== Cer 18:0;O2/18:3 ==

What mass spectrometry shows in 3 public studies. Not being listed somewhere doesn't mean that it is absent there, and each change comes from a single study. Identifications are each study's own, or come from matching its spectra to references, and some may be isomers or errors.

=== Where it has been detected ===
- T3M4 cells (Homo sapiens): 1 study
- liver tumor (Mus musculus): 1 study

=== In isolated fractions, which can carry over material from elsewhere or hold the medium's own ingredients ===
- SH-SY5Y cells, endolysosomes (Homo sapiens): 1 study